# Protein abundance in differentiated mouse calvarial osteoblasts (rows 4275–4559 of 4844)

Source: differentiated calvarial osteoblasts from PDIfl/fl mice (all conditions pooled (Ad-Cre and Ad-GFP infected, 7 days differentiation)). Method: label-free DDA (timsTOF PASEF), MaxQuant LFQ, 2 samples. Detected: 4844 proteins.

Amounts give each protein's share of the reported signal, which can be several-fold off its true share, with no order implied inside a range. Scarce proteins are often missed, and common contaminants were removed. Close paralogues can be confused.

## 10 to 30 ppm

| Gene name | Accession |
| --- | --- |
| Aagab | Q8R2R3 |
| Abca9 | Q8K449 |
| Agap3 | Q8VHH5 |
| Alg12 | Q8VDB2 |
| Alkbh6 | Q8K2U2 |
| Alpl | P09242 |
| Anapc7 | Q9WVM3 |
| Ankib1 | Q6ZPS6 |
| Ankrd40 | Q5SUE8 |
| Antxr2 | Q6DFX2 |
| Ap3m2 | Q8R2R9 |
| Ap5z1 | Q3U829 |
| Aqr | Q8CFQ3 |
| Arhgap29 | Q8CGF1 |
| Arhgef10l | A2AWP8 |
| Arhgef12 | Q8R4H2 |
| Arhgef18 | Q6P9R4 |
| Armh3 | Q6PD19 |
| Arvcf | P98203 |
| Asb3 | Q9WV72 |
| Atg101 | Q9D8Z6 |
| Atp11a | P98197 |
| Atp13a3 | Q5XF89 |
| Atp9a | O70228 |
| Atp9b | P98195 |
| B4galt1 | P15535 |
| Baiap2l1 | Q9DBJ3 |
| Bfar | Q8R079 |
| Bltp3b | A2RSJ4 |
| Bmp1 | P98063 |
| Camkk2 | Q8C078 |
| Capn5 | O08688 |
| Capn7 | Q9R1S8 |
| Cars2 | Q8BYM8 |
| Casp7 | P97864 |
| Castor1 | Q9CWQ8 |
| Ccdc43 | Q9CR29 |
| Ccdc51 | Q3URS9 |
| Ccdc91 | Q9D8L5 |
| Ccnh | Q61458 |
| Cdc27 | A2A6Q5 |
| Cdc73 | Q8JZM7 |
| Cdk14 | O35495 |
| Cdk7 | Q03147 |
| Cep131 | Q62036 |
| Ckap2 | Q3V1H1 |
| Cmc2 | Q8K199 |
| Cnep1r1 | Q3UJ81 |
| Comtd1 | Q8BIG7 |
| Coq5 | Q9CXI0 |
| Ctcf | Q61164 |
| Ctr9 | Q62018 |
| Cwc15 | Q9JHS9 |
| Dcaf5 | Q80T85 |
| Ddx47 | Q9CWX9 |
| Ddx56 | Q9D0R4 |
| Dennd2b | Q924W7 |
| Dffa | O54786 |
| Dlg3 | P70175 |
| Dmxl1 | Q6PNC0 |
| Dnajb2 | Q9QYI5 |
| Dnajc19 | Q9CQV7 |
| Dnase2 | P56542 |
| Dnmt1 | P13864 |
| Dyrk1a/Dyrk1b | Q61214 |
| Echdc3 | Q9D7J9 |
| Edc3 | Q8K2D3 |
| Eloa | Q8CB77 |
| Elovl1 | Q9JLJ5 |
| Emg1 | O35130 |
| Ermp1 | Q3UVK0 |
| Fabp7 | P51880 |
| Flad1 | Q8R123 |
| Foxk1 | P42128 |
| Frmd6 | Q8C0V9 |
| Fzd2 | Q9JIP6 |
| Ganc | Q8BVW0 |
| Gga3 | Q8BMI3 |
| Gle1 | Q8R322 |
| Gnai1 | B2RSH2 |
| Golga1 | Q9CW79 |
| Gpcpd1 | Q8C0L9 |
| Gpd1l | Q3ULJ0 |
| Gtf2f2 | Q8R0A0 |
| Gtf3c4 | Q8BMQ2 |
| Heatr6 | Q6P1G0 |
| Hgh1 | Q8C3I8 |
| Hgsnat | Q3UDW8 |
| Hint3 | Q9CPS6 |
| Hspa12a | Q8K0U4 |
| Hycc1 | Q6P9N1 |
| Ift140 | E9PY46 |
| Inpp5b | Q8K337 |
| Inpp5k | Q8C5L6 |
| Ints6 | Q6PCM2 |
| Ints7 | Q7TQK1 |
| Keap1 | Q9Z2X8 |
| Klc4 | Q9DBS5 |
| Lars2 | Q8VDC0 |
| Lrch1 | P62046 |
| Lrrc41 | Q8K1C9 |
| Lrrc8c | Q8R502 |
| Lrrk2 | Q5S006 |
| Lsg1 | Q3UM18 |
| Lsp1 | P19973 |
| Ly75 | Q60767 |
| Macrod1 | Q922B1 |
| Man1a1 | P45700 |
| Man2a2 | Q8BRK9 |
| Mbd2 | Q9Z2E1 |
| Mcl1 | P97287 |
| Mcmbp | Q8R3C0 |
| Meak7 | Q8K0P3 |
| Med1 | Q925J9 |
| Med27 | Q9DB40 |
| Mettl16 | Q9CQG2 |
| Mettl2 | Q8BMK1 |
| Mif4gd | Q3UBZ5 |
| Mindy1 | Q76LS9 |
| Mipep | A6H611 |
| Mnat1 | P51949 |
| Mphosph10 | Q810V0 |
| Mrpl13 | Q9D1P0 |
| Msh6 | P54276 |
| Msx2 | Q03358 |
| Mthfd2 | P18155 |
| Mycbp2 | Q7TPH6 |
| Myl6b | Q8CI43 |
| Myo9a | Q8C170 |
| Nat9 | Q3UG98 |
| Ncapd2 | Q8K2Z4 |
| Ncaph | Q8C156 |
| Nebl | Q9DC07 |
| Nek6 | Q9ES70 |
| Nelfcd | Q922L6 |
| Nle1 | Q8VEJ4 |
| Nosip | Q9D6T0 |
| Nr2f2 | P43135 |
| Ntaq1 | Q80WB5 |
| Nudt19 | P11930 |
| Nudt8 | Q9CR24 |
| Numb | Q9QZS3 |
| Pak1ip1 | Q9DCE5 |
| Papola | Q61183 |
| Pappa | Q8R4K8 |
| Pard3 | Q99NH2 |
| Parn | Q8VDG3 |
| Pbrm1 | Q8BSQ9 |
| Pithd1 | Q8BWR2 |
| Plaat3 | Q8R3U1 |
| Pld1 | Q9Z280 |
| Plekhg5 | Q66T02 |
| Plxnb1 | Q8CJH3 |
| Polb | Q8K409 |
| Ppcdc | Q8BZB2 |
| Prelp | Q9JK53 |
| Prmt3 | Q922H1 |
| Prmt7 | Q922X9 |
| Ptpn12 | P35831 |
| Ptpn2 | Q06180 |
| Ptpre | P49446 |
| Ptprk | P35822 |
| Pus10 | Q9D3U0 |
| Q3UE31 | Q3UE31 |
| Q8C3W1 | Q8C3W1 |
| Qtrt2 | B8ZXI1 |
| Rab28 | Q99KL7 |
| Rab43 | Q8CG50 |
| Raet1d/Raet1b/Raet1a | Q9JI58 |
| Rasa2 | P58069 |
| Rbbp6 | P97868 |
| Rictor | Q6QI06 |
| Riok3 | Q9DBU3 |
| Rnf31 | Q924T7 |
| Scai | Q8C8N2 |
| Sco2 | Q8VCL2 |
| Scyl3 | Q9DBQ7 |
| Sdhaf2 | Q8C6I2 |
| Sfxn2 | Q925N2 |
| Sin3a | Q60520 |
| Slc25a40 | Q8BGP6 |
| Slc25a51 | Q5HZI9 |
| Slc2a1 | P17809 |
| Slc2a8 | Q9JIF3 |
| Slc30a6 | Q8BJM5 |
| Slc30a9 | Q5IRJ6 |
| Slc4a2 | P13808 |
| Slit3 | Q9WVB4 |
| Smarcd3 | Q6P9Z1 |
| Smyd2 | Q8R5A0 |
| Snx33 | Q4VAA7 |
| Snx8 | Q8CFD4 |
| Spg7 | Q3ULF4 |
| Sphk2 | Q9JIA7 |
| Stambpl1 | Q76N33 |
| Stard5 | Q9EPQ7 |
| Steap2 | Q8BWB6 |
| Stn1 | Q8K2X3 |
| Strada | Q3UUJ4 |
| Sufu | Q9Z0P7 |
| Sulf2 | Q8CFG0 |
| Syde1 | Q9DBZ9 |
| Tbck | Q8BM85 |
| Tbl3 | Q8C4J7 |
| Tcaf1 | Q8BNE1 |
| Tcp11l1 | Q8BTG3 |
| Tfip11 | Q9ERA6 |
| Thada | A8C756 |
| Tle5 | P63002 |
| Tmem209 | Q8BRG8 |
| Tmem63a | Q91YT8 |
| Tmem63b | Q3TWI9 |
| Tmem70 | Q921N7 |
| Tnc | Q80YX1 |
| Tnrc6b | Q8BKI2 |
| Tns2 | Q8CGB6 |
| Top2a | Q01320 |
| Tor1a | Q9ER39 |
| Tpd52l1 | O54818 |
| Tpst1 | O70281 |
| Trim26 | Q99PN3 |
| Trim33 | Q99PP7 |
| Trmt10a | Q8C1Z8 |
| Trmt2a | Q8BNV1 |
| Tsc2 | Q61037 |
| Tst | P52196 |
| Ttc27 | Q8CD92 |
| Ttc28 | Q80XJ3 |
| Ttc7b | E9Q6P5 |
| Tyw5 | A2RSX7 |
| Ufsp1 | Q9CZP0 |
| Ugt1a6 | Q64435 |
| Usp30 | Q3UN04 |
| Utp18 | Q5SSI6 |
| Vhl | P40338 |
| Virma | A2AIV2 |
| Vmac | Q8BP01 |
| Vps39 | Q8R5L3 |
| Wdr19 | Q3UGF1 |
| Wdr3 | Q8BHB4 |
| Wdr7 | Q920I9 |
| Xab2 | Q9DCD2 |
| Yars2 | Q8BYL4 |
| Ythdc1 | E9Q5K9 |
| Zer1 | Q80ZJ6 |
| Zfand1 | Q8BFR6 |
| Zfyve1 | Q810J8 |
| Zfyve16 | Q80U44 |
| Zmiz1 | Q6P1E1 |

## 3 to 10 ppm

| Gene | Accession |
| --- | --- |
| Adgre5 | Q9Z0M6 |
| Ankrd28 | Q505D1 |
| Ap4b1 | Q9WV76 |
| Atrn | Q9WU60 |
| Cers5 | Q9D6K9 |
| Cggbp1 | Q8BHG9 |
| Coq3 | Q8BMS4 |
| Cuedc2 | Q9CXX9 |
| Ddx41 | Q91VN6 |
| Dlg5 | E9Q9R9 |
| Dstyk | Q6XUX1 |
| Glce | Q9EPS3 |
| Hscb | Q8K3A0 |
| Itpripl2 | Q3UV16 |
| Lgr4 | A2ARI4 |
| Map3k4 | O08648 |
| Med20 | Q9R0X0 |
| Megf8 | P60882 |
| Mib1 | Q80SY4 |
| Nop14 | Q8R3N1 |
| Nop9 | Q8BMC4 |
| Ogfod1 | Q3U0K8 |
| Oxa1l | Q8BGA9 |
| P33monox | Q9DBN4 |
| Qsox1 | Q8BND5 |
| Recql | Q9Z129 |
| Rexo4 | Q6PAQ4 |
| Rfc3 | Q8R323 |
| Rrp7a | Q9D1C9 |
| Smarca2 | Q6DIC0 |
| Smarcad1 | Q04692 |
| Tbc1d1 | Q60949 |
| Ttc33 | Q9D6K7 |
| Uckl1 | Q91YL3 |
| Utp4 | Q8R2N2 |
| Zc3h11a | Q6NZF1 |